# Sus scrofa BPHL Biphenyl hydrolase like

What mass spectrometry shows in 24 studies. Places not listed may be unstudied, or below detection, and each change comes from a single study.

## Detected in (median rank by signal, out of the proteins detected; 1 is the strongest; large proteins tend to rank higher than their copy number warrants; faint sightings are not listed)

  kidney  #240 of 3300 (1 study)
  pancreatic ductal organoids  #810 of 8300 (1 study)
  cerebral cortex  #630 of 4600 (1 study)
  pancreas  #760 of 6500 (2 studies, 710 to 800)
  anterior pituitary cells  #810 of 6400 (1 study)
  caudate nucleus  #780 of 5100 (1 study)
  bladder urothelium  #250 of 490 (1 study)
  left atrium  #830 of 5200 (1 study)
  right atrium  #830 of 5200 (1 study)
  right ventricle  #830 of 5000 (1 study)
  liver  #750 of 3700 (2 studies, 410 to 1100)
  left ventricle  #930 of 5000 (1 study)
  breast  #680 of 2200 (1 study)
  granulosa cells  #910 of 3700 (2 studies, 460 to 1400)
  endometrium  #1100 of 5100 (1 study)
  heart  #790 of 2400 (1 study)
  stomach pylorus  #900 of 3000 (1 study)
  artery  #820 of 2100 (1 study)
  heart left ventricle  #1100 of 3500 (1 study)
  lung  #1200 of 4200 (2 studies, 890 to 1500)
  ileum  #1100 of 3300 (1 study)
  lung  #1500 of 4600 (1 study)
  distal colon  #1300 of 3200 (1 study)
  heart  #860 of 1400 (1 study)
  longissimus dorsi muscle  #1700 of 5100 (1 study)
  duodenum  #1500 of 3500 (1 study)
  jejunum  #1800 of 3500 (1 study)
  cecum  #1900 of 3500 (1 study)
  lung upper lobe  #1700 of 2900 (1 study)
  lung lower lobe  #1900 of 3200 (1 study)
  airway leukocytes  #1600 of 2400 (1 study)
  stomach fundus  #1700 of 2400 (1 study)

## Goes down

  backfat of Ningxiang barrow pigs | 360 days vs 60 days of age | 1.3x (n=3)
  longissimus dorsi muscle of small-body Lijiang pigs | 6 months vs 0 months old, small-body Lijiang pigs | 1.7x (n=3)